**CAPN1 Calpain 1 in Felis catus**

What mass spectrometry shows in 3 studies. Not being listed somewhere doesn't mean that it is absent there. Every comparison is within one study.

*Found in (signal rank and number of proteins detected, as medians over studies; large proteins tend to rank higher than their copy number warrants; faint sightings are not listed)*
- blood serum	rank 170 of 1600 (1 study)
- skeletal muscle	rank 550 of 2100 (1 study)
- connective tissue	rank 660 of 1800 (1 study)
- oocytes	rank 1800 of 3200 (1 study)